## 1-Deoxyerythritol

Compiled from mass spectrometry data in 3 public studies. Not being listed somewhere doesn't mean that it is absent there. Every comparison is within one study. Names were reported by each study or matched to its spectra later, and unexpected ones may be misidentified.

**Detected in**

  cerebrospinal fluid (Homo sapiens); 1 study
  feces (Sus scrofa); 1 study
  feces (Sus scrofa with Escherichia coli); 1 study
  feces (microbial community with Canis lupus familiaris); 1 study